EML4 (EMAP like 4) in Equus caballus

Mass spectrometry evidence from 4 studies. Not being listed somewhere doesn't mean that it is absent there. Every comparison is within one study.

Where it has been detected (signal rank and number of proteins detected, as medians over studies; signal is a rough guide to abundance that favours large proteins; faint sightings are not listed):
• dental pulp	no. 510 of 880 (1 study)
• endometrium	no. 860 of 2000 (1 study)
• common digital extensor tendon	no. 1900 of 3800 (1 study)
• superficial digital flexor tendon	no. 2300 of 4600 (1 study)
• deep digital flexor tendon	no. 2300 of 3900 (1 study)
• right atrium	no. 3200 of 4800 (1 study)